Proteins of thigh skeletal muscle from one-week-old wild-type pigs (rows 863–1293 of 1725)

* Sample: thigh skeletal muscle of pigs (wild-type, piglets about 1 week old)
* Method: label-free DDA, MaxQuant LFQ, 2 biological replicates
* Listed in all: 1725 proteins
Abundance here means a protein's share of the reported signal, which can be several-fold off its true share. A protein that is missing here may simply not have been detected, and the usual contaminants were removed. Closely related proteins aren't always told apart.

Rank	Gene or accession	Name	Abundance (ppm)
863	XP_005667153.1	ras-related protein Rab-6A isoform X3	31
864	NP_001280073.1	phosphorylase b kinase gamma catalytic chain, skeletal muscle/heart isoform	31
865	PTBP1	Polypyrimidine tract-binding protein 1	31
866	XP_001925971.4	plastin-3	31
867	PRXL2B	Prostamide/prostaglandin F synthase	30
868	XP_020926787.1	surfeit locus protein 4	30
869	NP_999535.1	adiponectin precursor	30
870	XP_003128180.1	alpha-1B-glycoprotein	30
871	XP_020925190.1	coatomer subunit beta	30
872	XP_020943263.1	serine/arginine-rich splicing factor 7 isoform X6	30
873	XP_005652934.1	UV excision repair protein RAD23 homolog A isoform X2	30
874	MT-ND5	NADH-ubiquinone oxidoreductase chain 5	30
875	XP_020951713.1	vesicle-associated membrane protein-associated protein A isoform X2	30
876	XP_020944849.1	elongin-C	30
877	XP_005669590.1	inosine-5-monophosphate dehydrogenase 2 isoform X1	30
878	XP_020946648.1	microfibrillar-associated protein 5 isoform X3	29
879	XP_005661707.1	cytochrome b-c1 complex subunit 8	29
880	XP_020955928.1	aminoacyl tRNA synthase complex-interacting multifunctional protein 1 isoform X1	29
881	NP_001172092.1	enhancer of rudimentary homolog	29
882	XP_003131820.1	60S ribosomal protein L23a	29
883	DDOST	Dolichyl-diphosphooligosaccharide--protein glycosyltransferase 48 kDa subunit	29
884	XP_003125950.3	calponin-3	29
885	PREP	Prolyl endopeptidase	29
886	FITM1	Fat storage-inducing transmembrane protein 1	29
887	XP_003134854.3	glycine--tRNA ligase	29
888	XP_003357957.2	protein ADP-ribosylarginine hydrolase-like protein 1 isoform X1	29
889	XP_020950929.1	vesicle-associated membrane protein 3	29
890	NP_001231384.1	proteasome subunit beta type-4	29
891	XP_003358692.1	latexin	29
892	XP_020951897.1	dystrobrevin alpha isoform X2	29
893	XP_020942250.1	eukaryotic peptide chain release factor GTP-binding subunit ERF3A isoform X2	29
894	XP_020930861.1	mitogen-activated protein kinase kinase kinase MLT isoform X2	29
895	XP_001927163.3	keratocan	29
896	XP_020923940.1	erythrocyte band 7 integral membrane protein	28
897	XP_020936664.1	calpastatin isoform X25	28
898	XP_020950419.1	AP-2 complex subunit alpha-1 isoform X2	28
899	XP_020940420.1	S-phase kinase-associated protein 1	28
900	XP_020922744.1	pyridoxine-5-phosphate oxidase isoform X1	28
901	XP_020930354.1	collagen alpha-2(V) chain isoform X1	28
902	XP_003480386.1	40S ribosomal protein S27-like	28
903	XP_020944974.1	aspartyl/asparaginyl beta-hydroxylase isoform X1	28
904	NP_001240850.1	mannose-6-phosphate isomerase	28
905	XP_020953529.1	enoyl-CoA delta isomerase 2, mitochondrial isoform X1	28
906	XP_005657006.1	synaptic vesicle membrane protein VAT-1 homolog	28
907	XP_020951826.1	small nuclear ribonucleoprotein Sm D1 isoform X2	28
908	XP_003126310.2	extended synaptotagmin-1	28
909	XP_005657776.1	zyxin	28
910	EIF4A3	Eukaryotic initiation factor 4A-III	28
911	COPB1	Coatomer subunit beta	28
912	XP_020936412.1	rab GDP dissociation inhibitor alpha isoform X2	28
913	XP_013837334.2	leiomodin-3	27
914	XP_020946741.1	nucleosome assembly protein 1-like 1 isoform X2	27
915	XP_020939646.1	far upstream element-binding protein 2 isoform X2	27
916	XP_005663867.1	thiosulfate sulfurtransferase isoform X2	27
917	XP_013845657.1	small glutamine-rich tetratricopeptide repeat-containing protein alpha isoform X1	27
918	XP_020932267.1	activated RNA polymerase II transcriptional coactivator p15	27
919	S100A11	Protein S100-A11	27
920	XP_020951820.1	ubiquitin carboxyl-terminal hydrolase 14 isoform X2	27
921	XP_020952097.1	far upstream element-binding protein 1 isoform X16	27
922	XP_020943702.1	band 4.1-like protein 2 isoform X1	27
923	XP_003126410.2	cullin-associated NEDD8-dissociated protein 1	27
924	XP_020934829.1	caldesmon isoform X8	27
925	XP_020954119.1	N(G),N(G)-dimethylarginine dimethylaminohydrolase 2	27
926	XP_001929062.1	fibulin-5 isoform X3	27
927	SRSF2	Serine/arginine-rich splicing factor 2	27
928	MTX2	Metaxin-2	27
929	NP_001041537.1	ADP-ribosylation factor 4	27
930	XP_020956615.1	actin-binding LIM protein 2	27
931	XP_020924726.1	filamin-B isoform X7	27
932	XP_020926442.1	1,4-alpha-glucan-branching enzyme	27
933	XP_020957516.1	protein transport protein Sec31A isoform X26	27
934	PAFAH1B1	Platelet-activating factor acetylhydrolase IB subunit alpha	27
935	XP_020941741.1	kinectin isoform X13	27
936	XP_003354522.1	procollagen C-endopeptidase enhancer 1	27
937	INHCA	Inhibitor of carbonic anhydrase	27
938	XP_005657854.1	RNA-binding protein 3 isoform X2	26
939	ACP1	Low molecular weight phosphotyrosine protein phosphatase	26
940	XP_001927837.1	annexin A7 isoform X2	26
941	GSTO1	Glutathione S-transferase omega-1	26
942	NP_001038019.1	NADH dehydrogenase	26
943	XP_003357800.1	ras-related protein Rab-18 isoform X1	26
944	XP_005659544.1	asparagine--tRNA ligase, cytoplasmic isoform X1	26
945	XP_020934043.1	core histone macro-H2A.1 isoform X4	26
946	XP_020937147.1	target of Myb protein 1 isoform X3	26
947	NP_001230424.1	cytoplasmic dynein 1 intermediate chain 2	26
948	NP_001177168.1	actin-related protein 2/3 complex subunit 2	26
949	XP_001929525.3	mitogen-activated protein kinase 14 isoform X1	26
950	NP_001230732.1	nuclear migration protein nudC	26
951	NP_999471.1	peroxisomal multifunctional enzyme type 2	26
952	XP_020951476.1	tyrosine--tRNA ligase, cytoplasmic isoform X2	26
953	XP_003127042.1	dnaJ homolog subfamily A member 2	26
954	XP_001929620.1	heat shock protein beta-8	26
955	NP_001123432.1	reticulon-2	26
956	XP_020931965.1	obscurin-like protein 1 isoform X9	26
957	XP_020954559.1	alpha-protein kinase 3	26
958	RPL14	Large ribosomal subunit protein eL14	26
959	XP_003132594.1	NADH dehydrogenase	26
960	XP_020944686.1	eukaryotic translation initiation factor 3 subunit E	26
961	XP_020953292.1	heterochromatin protein 1-binding protein 3 isoform X1	26
962	XP_020940028.1	drebrin isoform X3	25
963	XP_020938823.1	very-long-chain 3-oxoacyl-CoA reductase isoform X1	25
964	NP_001230226.1	collagen alpha-1(III) chain precursor	25
965	XP_003123584.1	coatomer subunit epsilon	25
966	XP_005660263.1	histidine triad nucleotide-binding protein 2, mitochondrial isoform X2	25
967	XP_003357187.1	protein kinase C delta-binding protein	25
968	XP_020950058.1	latent-transforming growth factor beta-binding protein 4	25
969	XP_005668066.2	cytochrome b5 reductase 1 isoform X1	25
970	PPP2R2A	Serine/threonine-protein phosphatase 2A 55 kDa regulatory subunit B alpha isoform	25
971	XP_020944640.1	beta-1-syntrophin	25
972	XP_005672864.1	NSFL1 cofactor p47 isoform X1	25
973	NP_001231909.1	prefoldin subunit 3	25
974	NP_001230796.1	ruvB-like 2	25
975	XP_005663429.1	tropomyosin alpha-3 chain isoform X13	25
976	XP_020926223.1	protein TFG isoform X4	25
977	XP_005656654.1	integrin-linked protein kinase isoform X2	24
978	EIF2S1	Eukaryotic translation initiation factor 2 subunit 1	24
979	XP_005671959.1	xin actin-binding repeat-containing protein 2 isoform X1	24
980	NP_001231762.1	alcohol dehydrogenase class-3	24
981	XP_003355118.1	mitochondrial pyruvate carrier 2	24
982	XP_003130289.1	mitochondrial-processing peptidase subunit beta	24
983	RDX	Radixin	24
984	XP_005668301.1	isopentenyl-diphosphate Delta-isomerase 1 isoform X2	24
985	NP_001231315.1	peptidyl-prolyl cis-trans isomerase D	24
986	XP_020923822.1	26S proteasome non-ATPase regulatory subunit 5	24
987	ATP5MF	ATP synthase F(0) complex subunit f, mitochondrial	24
988	XP_003126085.1	histone H1.0	24
989	XP_003131408.3	dual specificity protein phosphatase 3	24
990	NP_001230582.1	small nuclear ribonucleoprotein Sm D2	23
991	CYB5A	Cytochrome b5	23
992	NP_001173223.1	apolipoprotein A-II precursor	23
993	XP_020956533.1	C-terminal-binding protein 1 isoform X5	23
994	XP_003128384.1	BAG family molecular chaperone regulator 2 isoform X1	23
995	XP_020941824.1	myosin-11	23
996	XP_003124036.3	catenin alpha-1	23
997	XP_020922505.1	glycylpeptide N-tetradecanoyltransferase 1	23
998	XP_020917931.1	eukaryotic translation initiation factor 3 subunit F	23
999	XP_020931905.1	60S ribosomal protein L37a isoform X2	23
1000	XP_020932186.1	delta-sarcoglycan isoform X1	23
1001	XP_020932208.1	ras GTPase-activating protein-binding protein 1 isoform X1	23
1002	XP_003128059.3	UMP-CMP kinase	23
1003	XP_013837621.1	elongation factor G, mitochondrial isoform X2	23
1004	XP_003355612.1	serine-threonine kinase receptor-associated protein	23
1005	NP_001302677.1	mitochondrial import receptor subunit TOM40 homolog	23
1006	XP_003354023.1	guanidinoacetate N-methyltransferase isoform X9	23
1007	XP_003360255.2	proteasome subunit alpha type-2	23
1008	XP_020942451.1	60S ribosomal protein L3-like isoform X3	23
1009	NP_001161122.1	S-adenosylmethionine synthase	23
1010	XP_001929028.1	glutaredoxin-related protein 5, mitochondrial	22
1011	XP_003129218.4	ATP-binding cassette sub-family E member 1 isoform X2	22
1012	XP_003124275.1	26S proteasome non-ATPase regulatory subunit 13	22
1013	NP_001254623.2	ceruloplasmin precursor	22
1014	XP_020940527.1	proline-rich basic protein 1	22
1015	NP_001098771.1	COP9 signalosome complex subunit 2	22
1016	NP_001177146.1	plasminogen receptor (KT)	22
1017	XP_020934645.1	chromobox protein homolog 3 isoform X2	22
1018	XP_020943018.1	dynactin subunit 1 isoform X11	22
1019	XP_003135287.1	mitochondrial import inner membrane translocase subunit Tim8 A	22
1020	XP_020923182.1	bleomycin hydrolase	22
1021	NP_001231300.1	peptidyl-prolyl cis-trans isomerase NIMA-interacting 1	22
1022	NP_001231485.1	aminoacyl tRNA synthase complex-interacting multifunctional protein 2 isoform 1	22
1023	XP_013834908.1	probable ATP-dependent RNA helicase DDX6 isoform X1	22
1024	XP_020955529.1	protein ERGIC-53	22
1025	NP_001131100.1	growth factor receptor-bound protein 2	22
1026	XP_003353965.2	reticulocalbin-1	21
1027	XP_005663495.1	protein S100-A10 isoform X1	21
1028	XP_020951683.1	AFG3-like protein 2	21
1029	XP_013847913.2	ezrin	21
1030	XP_013839887.1	isocitrate dehydrogenase	21
1031	XP_020958059.1	calcium-binding mitochondrial carrier protein Aralar2 isoform X5	21
1032	XP_020922091.1	THO complex subunit 4 isoform X2	21
1033	XP_013852092.1	regulator of microtubule dynamics protein 1 isoform X5	21
1034	FAU	Ubiquitin-like protein FUBI	21
1035	DHRS4	Dehydrogenase/reductase SDR family member 4	21
1036	XP_020937850.1	small nuclear ribonucleoprotein-associated protein N isoform X1	21
1037	XP_001924480.2	proteasome subunit beta type-5	21
1038	XP_013852265.1	microsomal glutathione S-transferase 3 isoform X1	21
1039	XP_020923854.1	FYVE and coiled-coil domain-containing protein 1 isoform X1	21
1040	NP_001138374.1	proteasome subunit beta type-3	21
1041	ANXA4	Annexin A4	20
1042	XP_020932993.1	microtubule-associated protein RP/EB family member 1 isoform X1	20
1043	XP_003126064.4	mitochondrial import receptor subunit TOM22 homolog	20
1044	XP_005656840.2	isoleucine--tRNA ligase, mitochondrial	20
1045	XP_003129362.1	eukaryotic translation initiation factor 4E isoform X2	20
1046	XP_003132744.2	PEST proteolytic signal-containing nuclear protein	20
1047	XP_020922076.1	pyrroline-5-carboxylate reductase 1, mitochondrial isoform X3	20
1048	XP_020925101.1	ruvB-like 1 isoform X1	20
1049	NP_001182266.1	peptidyl-prolyl cis-trans isomerase FKBP4	20
1050	NP_998952.1	alpha-1-antichymotrypsin 2 precursor	20
1051	XP_013837221.1	twinfilin-2	20
1052	XP_020925395.1	importin subunit alpha-3 isoform X2	20
1053	XP_020924841.1	26S proteasome non-ATPase regulatory subunit 6	20
1054	XP_020942644.1	isoleucine--tRNA ligase, cytoplasmic isoform X1	20
1055	NP_001231417.1	nucleobindin-1 precursor	20
1056	XP_005666247.1	protein transport protein Sec23A	20
1057	NP_001230567.1	maleylacetoacetate isomerase	20
1058	XP_020934302.1	calcium/calmodulin-dependent protein kinase type II subunit beta isoform X8	20
1059	XP_020947487.1	SH3 and cysteine-rich domain-containing protein 3 isoform X1	20
1060	NP_001302733.1	splicing factor U2AF 65 kDa subunit	20
1061	XP_003124018.1	heterogeneous nuclear ribonucleoprotein A0	20
1062	XP_020930173.1	basic leucine zipper and W2 domain-containing protein 1 isoform X1	20
1063	XP_020932070.1	lanC-like protein 1 isoform X2	20
1064	XP_020953154.1	guanine nucleotide-binding protein G(I)/G(S)/G(T) subunit beta-1	20
1065	NP_001186292.1	calcium-binding mitochondrial carrier protein SCaMC-1	20
1066	XP_020953697.1	DNA-(apurinic or apyrimidinic site) lyase isoform X1	20
1067	XP_020939193.1	60S ribosomal protein L18a isoform X2	19
1068	STMN1	Stathmin	19
1069	NP_001161887.1	non-specific lipid-transfer protein	19
1070	ARL6IP5	PRA1 family protein 3	19
1071	XP_020932218.1	carboxymethylenebutenolidase homolog isoform X1	19
1072	XP_020919590.1	protein cordon-bleu	19
1073	XP_020927197.1	collagen alpha-1(XVIII) chain isoform X9	19
1074	XP_020932303.1	threonine--tRNA ligase, cytoplasmic	19
1075	XP_003357689.2	poly	19
1076	XP_020933877.1	laminin subunit alpha-5 isoform X2	19
1077	XP_020927605.1	heterogeneous nuclear ribonucleoprotein H3 isoform X2	19
1078	NP_001239144.1	hydroxymethylglutaryl-CoA synthase, cytoplasmic	19
1079	XP_020953078.1	NEDD8-conjugating enzyme Ubc12	19
1080	XP_003131937.2	smoothelin-like protein 2 isoform X3	19
1081	NP_001231652.1	eukaryotic translation initiation factor 3 subunit D	19
1082	NP_001070685.1	serine/arginine-rich splicing factor 6	19
1083	NP_001231880.1	leucine-rich repeat-containing protein 59	19
1084	MYL4	Myosin light chain 4	19
1085	NP_001231553.1	eukaryotic translation initiation factor 3 subunit I	19
1086	XP_001927358.1	prefoldin subunit 2	19
1087	NP_001157273.1	insulin-like growth factor-binding protein 7 precursor	19
1088	XP_020947557.1	elongation factor Ts, mitochondrial	19
1089	XP_005667355.1	cullin-5 isoform X1	19
1090	PDXK	Pyridoxal kinase	18
1091	XP_020957416.1	PDZ and LIM domain protein 5 isoform X10	18
1092	NP_001157478.1	protein AMBP precursor	18
1093	NP_001127826.1	actin-related protein 2	18
1094	XP_020939792.1	nuclear factor 1 C-type isoform X9	18
1095	NAXE	NAD(P)H-hydrate epimerase	18
1096	HPRT1	Hypoxanthine-guanine phosphoribosyltransferase	18
1097	NP_001231078.1	COP9 signalosome complex subunit 3	18
1098	XP_020943085.1	calcineurin subunit B type 1	18
1099	XP_003127605.2	6-phosphogluconate dehydrogenase, decarboxylating	18
1100	XP_003355965.1	flavin reductase (NADPH)	18
1101	NP_001230751.1	aflatoxin B1 aldehyde reductase member 2	18
1102	UCHL3	Ubiquitin carboxyl-terminal hydrolase isozyme L3	18
1103	XP_013841770.2	stomatin-like protein 2, mitochondrial	18
1104	XP_020931164.1	leucine-rich repeat flightless-interacting protein 1 isoform X41	18
1105	XP_020932204.1	myotilin isoform X1	18
1106	XP_020937324.1	eukaryotic translation initiation factor 5	18
1107	NP_001230113.1	hexokinase-1	18
1108	XP_003123385.1	phenylalanine--tRNA ligase alpha subunit isoform X2	18
1109	XP_020926871.1	ubiquitin carboxyl-terminal hydrolase 13 isoform X1	18
1110	NP_001137167.1	acetyl-coenzyme A synthetase, cytoplasmic	18
1111	DSTN	Destrin	18
1112	XP_003134450.6	charged multivesicular body protein 4b	18
1113	NP_001072139.1	ubiquitin-conjugating enzyme E2 K	18
1114	ATP1A1	Sodium/potassium-transporting ATPase subunit alpha-1	18
1115	NP_001121929.1	pre-mRNA-processing factor 19	18
1116	XP_020923155.1	flotillin-2 isoform X1	18
1117	NP_001090941.1	SRA stem-loop-interacting RNA-binding protein, mitochondrial	17
1118	NP_001038000.1	26S proteasome non-ATPase regulatory subunit 4	17
1119	NP_001231150.1	RNA-binding protein 14	17
1120	XP_003123372.1		17
1121	NP_001230736.1	peptidyl-prolyl cis-trans isomerase FKBP10 precursor	17
1122	XP_005661041.1	apoptosis inhibitor 5 isoform X2	17
1123	XP_020923800.1	C-type mannose receptor 2	17
1124	XP_003355972.2	rRNA 2-O-methyltransferase fibrillarin	17
1125	XP_020923642.1	protein flightless-1 homolog isoform X2	17
1126	SRSF1	Serine/arginine-rich splicing factor 1	17
1127	XP_005656706.1	prolargin	17
1128	XP_020940620.1	leucine--tRNA ligase, cytoplasmic	17
1129	XP_005662844.1	peroxidasin homolog isoform X1	17
1130	XP_003482893.1	malignant T-cell-amplified sequence 1	17
1131	XP_003126304.1	SAP domain-containing ribonucleoprotein	17
1132	XP_020943259.1	HBS1-like protein isoform X2	17
1133	XP_020932933.1	eukaryotic translation initiation factor 6 isoform X1	17
1134	XP_003129897.3	mitochondrial import inner membrane translocase subunit Tim8 B	17
1135	XP_020947456.1	ras-related protein Rab-5B	17
1136	XP_003124081.1	histidine--tRNA ligase, cytoplasmic isoform X2	17
1137	CRYL1	Lambda-crystallin homolog	17
1138	XP_005660847.1	UBX domain-containing protein 1	17
1139	XP_001927971.1	prostaglandin E synthase 2	16
1140	XP_005661508.1	vesicular integral-membrane protein VIP36 isoform X1	16
1141	XP_003357366.1	coatomer subunit delta	16
1142	XP_020950991.1	TAR DNA-binding protein 43	16
1143	NP_001155875.1	ubiquitin thioesterase OTUB1	16
1144	XP_020923708.1	dehydrogenase/reductase SDR family member 7B isoform X2	16
1145	NP_001072147.1	CD81 antigen	16
1146	XP_020932809.1	guanine nucleotide-binding protein G(s) subunit alpha isoform X1	16
1147	NP_001124446.1	stromal interaction molecule 1 precursor	16
1148	PGRMC1	Membrane-associated progesterone receptor component 1	16
1149	XP_020930028.1	AP-1 complex subunit beta-1 isoform X4	16
1150	XP_005653330.2	xaa-Pro dipeptidase	16
1151	NP_001172108.1	prefoldin subunit 6	16
1152	XP_013839642.1	26S proteasome non-ATPase regulatory subunit 14	16
1153	XP_013841295.1	ras-related protein Ral-A isoform X2	16
1154	XP_005657399.1	RNA-binding protein EWS isoform X11	16
1155	XP_005660860.1	ferritin heavy chain isoform X1	16
1156	XP_020922347.1	60S ribosomal protein L38	16
1157	XP_020931579.1	nucleolar protein 58 isoform X1	16
1158	XP_020945664.1	cold shock domain-containing protein E1 isoform X4	16
1159	XP_020942852.1	eukaryotic translation initiation factor 5B isoform X2	16
1160	XP_005652622.1	prefoldin subunit 5	16
1161	XP_020947615.1	methionine-R-sulfoxide reductase B3 isoform X2	16
1162	XP_020957374.1	inorganic pyrophosphatase 2, mitochondrial isoform X3	16
1163	XP_003122046.1	Golgi-associated plant pathogenesis-related protein 1	15
1164	XP_005671069.2	ankyrin-3	15
1165	PCCB	Propionyl-CoA carboxylase beta chain, mitochondrial	15
1166	XP_001928380.1	acetyl-CoA acetyltransferase, cytosolic	15
1167	PSME1	Proteasome activator complex subunit 1	15
1168	XP_020947137.1	SUN domain-containing protein 2 isoform X1	15
1169	XP_003128033.2	UPF0587 protein C1orf123 homolog	15
1170	XP_003482354.2	NADH dehydrogenase	15
1171	XP_005652964.1	acetolactate synthase-like protein isoform X2	15
1172	NP_001177142.1	small nuclear ribonucleoprotein F	15
1173	XP_003131925.1	thioredoxin domain-containing protein 17	15
1174	SAR1A	Small COPII coat GTPase SAR1A	15
1175	XP_013842153.1	sorting nexin-2 isoform X2	15
1176	XP_020927581.1	mitogen-activated protein kinase 1 isoform X1	15
1177	XP_003134774.1	leiomodin-2	15
1178	NP_001230423.1	UPF0568 protein C14orf166 homolog	15
1179	XP_020946096.1	poly(U)-binding-splicing factor PUF60 isoform X2	15
1180	XP_005674521.2	MICOS complex subunit MIC26	15
1181	XP_020924979.1	protein SEC13 homolog	15
1182	XP_020946892.1	integrin alpha-7	14
1183	XP_005661078.1	caprin-1	14
1184	XP_001929601.1	heparin cofactor 2	14
1185	NP_001231015.1	eukaryotic translation initiation factor 3 subunit L	14
1186	PECAM1	Platelet endothelial cell adhesion molecule	14
1187	XP_005667487.1	cell surface glycoprotein MUC18 isoform X4	14
1188	XP_020942201.1	5-demethoxyubiquinone hydroxylase, mitochondrial isoform X2	14
1189	PSMB7	Proteasome subunit beta type-7	14
1190	XP_020958330.1	mitochondrial import inner membrane translocase subunit Tim9	14
1191	XP_005654087.1	profilin-2 isoform X1	14
1192	NP_001278854.1	proliferating cell nuclear antigen	14
1193	XP_020921390.1	BTB/POZ domain-containing protein KCTD12	14
1194	XP_005654813.1	glucosidase 2 subunit beta isoform X1	14
1195	XP_003126920.1	ATP-dependent RNA helicase DDX19B isoform X1	14
1196	XP_003121581.3	eukaryotic translation initiation factor 3 subunit J	14
1197	XP_003483226.1	mitochondrial carnitine/acylcarnitine carrier protein	14
1198	XP_020939442.1	eukaryotic translation initiation factor 3 subunit G	14
1199	XP_013853713.2	FH1/FH2 domain-containing protein 1 isoform X4	14
1200	XP_001927122.3	adipocyte plasma membrane-associated protein	14
1201	XP_003123394.3	methylthioribose-1-phosphate isomerase	14
1202	NP_001172064.1	actin-related protein 2/3 complex subunit 3	14
1203	ACADS	Short-chain specific acyl-CoA dehydrogenase, mitochondrial	14
1204	XP_020951579.1	proteasome subunit beta type-2	14
1205	NP_001230486.1	D-dopachrome decarboxylase	14
1206	XP_020940680.1	calcium/calmodulin-dependent protein kinase type II subunit alpha isoform X9	14
1207	XP_003135349.1	ribose-phosphate pyrophosphokinase 1	14
1208	XP_003126645.3	tubulin alpha-8 chain	14
1209	XP_020952318.1	transcription factor BTF3 homolog 4 isoform X2	14
1210	NP_001090990.2	membrane-associated progesterone receptor component 2	14
1211	XP_020951588.1	thyroid hormone receptor-associated protein 3	14
1212	XP_005656340.1	reticulocalbin-2 isoform X2	14
1213	XP_005660570.2	serine/threonine-protein phosphatase 2A activator isoform X2	13
1214	ABCF1	ATP-binding cassette sub-family F member 1	13
1215	XP_020920352.1	ubiquitin-associated protein 2 isoform X3	13
1216	XP_020950699.1	isochorismatase domain-containing protein 2 isoform X1	13
1217	NP_001230831.1	protein phosphatase 1 regulatory subunit 7	13
1218	NP_001231187.1	NADP-dependent malic enzyme, mitochondrial	13
1219	XP_003359413.1	gamma-adducin isoform X2	13
1220	NP_001230627.1	1,2-dihydroxy-3-keto-5-methylthiopentene dioxygenase	13
1221	MT-ND1	NADH-ubiquinone oxidoreductase chain 1	13
1222	XP_020928849.1	xaa-Pro aminopeptidase 1 isoform X4	13
1223	XP_020925800.1	synaptosomal-associated protein 23 isoform X2	13
1224	XP_020942062.1	vitamin K epoxide reductase complex subunit 1 isoform X2	13
1225	XP_020924149.1	AP-2 complex subunit mu isoform X2	13
1226	NP_001161112.1	asparagine synthetase	13
1227	XP_020918855.1	plasma membrane calcium-transporting ATPase 4 isoform X2	13
1228	NP_001177109.1	dynein light chain roadblock-type 1	13
1229	XP_020926707.1	splicing factor U2AF 35 kDa subunit isoform X1	13
1230	XP_020918084.1	nuclear mitotic apparatus protein 1 isoform X1	13
1231	XP_020955329.1	serpin A3-8	13
1232	XP_020945106.1	TIP41-like protein isoform X3	13
1233	XP_020930183.1	aspartyl aminopeptidase isoform X1	13
1234	XP_020923719.1	dual specificity mitogen-activated protein kinase kinase 3 isoform X6	13
1235	XP_020918538.1	platelet-activating factor acetylhydrolase IB subunit beta	13
1236	NP_001229989.1	ras-related protein Rab-10	13
1237	XP_005663884.2	thioredoxin, mitochondrial isoform X1	13
1238	XP_020931174.1	splicing factor 3B subunit 1 isoform X2	13
1239	XP_020925725.1	dynamin-like 120 kDa protein, mitochondrial isoform X4	13
1240	XP_005674066.1	translocon-associated protein subunit delta isoform X2	13
1241	XP_001928995.1	astrocytic phosphoprotein PEA-15	13
1242	XP_020923906.1	actin-related protein 2/3 complex subunit 4 isoform X2	12
1243	XP_020925065.1	acyl-CoA dehydrogenase family member 9, mitochondrial isoform X2	12
1244	XP_005673555.2	acyl-coenzyme A thioesterase 9, mitochondrial isoform X3	12
1245	XP_003123542.1	6-phosphogluconolactonase isoform X1	12
1246	XP_020933264.1	tumor protein D54 isoform X4	12
1247	XP_013841094.1	alpha-aminoadipic semialdehyde synthase, mitochondrial isoform X2	12
1248	XP_020956854.1	OCIA domain-containing protein 1 isoform X1	12
1249	XP_020931393.1	calcium-binding protein 39	12
1250	XP_020945580.1	acidic leucine-rich nuclear phosphoprotein 32 family member E isoform X2	12
1251	XP_020925129.1	signal recognition particle receptor subunit beta	12
1252	XP_005673002.2		12
1253	XP_003481553.2	lipoamide acyltransferase component of branched-chain alpha-keto acid dehydrogenase complex, mitochondrial isoform X2	12
1254	NP_001090904.1	prolyl 4-hydroxylase subunit alpha-1 precursor	12
1255	XP_005671695.2	translin isoform X1	12
1256	XP_020922060.1	L-xylulose reductase	12
1257	XP_020945720.1	glutathione S-transferase Mu 1	12
1258	XP_020923284.1	clustered mitochondria protein homolog isoform X3	12
1259	NP_001231234.1	nucleolar protein 56	12
1260	IMPA1	Inositol monophosphatase 1	12
1261	XP_003356172.1	pantothenate kinase 4	12
1262	XP_005663582.1	RNA-binding protein 8A isoform X2	12
1263	DHDH	Trans-1,2-dihydrobenzene-1,2-diol dehydrogenase	12
1264	XP_003122635.3	splicing factor 1	12
1265	NP_001161893.1	endophilin-B1	12
1266	XP_020936417.1	emerin isoform X2	12
1267	XP_005655405.1	protein LYRIC isoform X2	12
1268	XP_005654787.1	cdc42-interacting protein 4 isoform X1	12
1269	XP_020929341.1	unconventional myosin-XVIIIb	12
1270	COPS6	COP9 signalosome complex subunit 6	12
1271	XP_003124496.1	coiled-coil-helix-coiled-coil-helix domain-containing protein 2	12
1272	XP_020930866.1	tensin-1	11
1273	XP_020924225.1	catenin beta-1 isoform X1	11
1274	XP_020946444.1	sorting nexin-3 isoform X1	11
1275	XP_003133809.1	COP9 signalosome complex subunit 8	11
1276	XP_020926910.1	lipoma-preferred partner	11
1277	NP_001231072.1	sorcin isoform 2	11
1278	NP_001177156.1	NHP2-like protein 1	11
1279	NP_001231176.1	cleavage and polyadenylation specificity factor subunit 5	11
1280	XP_020940134.1	tubulin-specific chaperone A	11
1281	XP_020921945.1	centromere protein V isoform X1	11
1282	XP_020928765.1	ATPase family AAA domain-containing protein 1 isoform X1	11
1283	XP_020948522.1	coenzyme Q-binding protein COQ10 homolog A, mitochondrial isoform X3	11
1284	XP_003354527.2	serrate RNA effector molecule homolog	11
1285	XP_003484266.1	vesicle-trafficking protein SEC22b	11
1286	XP_020938496.1	EH domain-binding protein 1-like protein 1 isoform X3	11
1287	XP_003355120.1	inactive dual specificity phosphatase 27	11
1288	XP_001928080.1	mitotic checkpoint protein BUB3 isoform X2	11
1289	XP_003125251.2	cytochrome c oxidase subunit 7A-related protein, mitochondrial isoform X4	11
1290	CD59	CD59 glycoprotein	11
1291	XP_020952399.1	nuclear autoantigenic sperm protein isoform X1	11
1292	XP_005664641.1	26S proteasome non-ATPase regulatory subunit 8	11
1293	XP_013848230.2	acylphosphatase-2 isoform X1	11